# PA14_18810 Haem-oxygenase-associated N-terminal helices domain-containing protein, Pseudomonas aeruginosa

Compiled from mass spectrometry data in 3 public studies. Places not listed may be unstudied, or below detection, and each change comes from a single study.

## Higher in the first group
- transition to carbon starvation (immediately after switch) vs 48 h nitrogen starvation — Pseudomonas aeruginosa UCBPP-PA14 cells in MOPS minimal medium — 42x (n=4)
- 24 h carbon starvation (after nitrogen starvation) vs 48 h nitrogen starvation — Pseudomonas aeruginosa UCBPP-PA14 cells in MOPS minimal medium — 63x (n=4)
- nutrient-replete growth vs 48 h nitrogen starvation — Pseudomonas aeruginosa UCBPP-PA14 cells in MOPS minimal medium — 94x (n=4)

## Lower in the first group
- SsoPox W263I lactonase vs inactive SsoPox 5A8 — Pseudomonas aeruginosa PA14 cultures — 5x (n=4)
- GcL lactonase vs inactive SsoPox 5A8 — Pseudomonas aeruginosa PA14 cultures — 4.1x (n=4)
- SsoPox W263I plus GcL lactonases vs inactive SsoPox 5A8 — Pseudomonas aeruginosa PA14 cultures — 4.7x (n=4)
- 10 h vs 1 h of growth — Pseudomonas aeruginosa PA14 liquid cultures — 1.6x (n=4)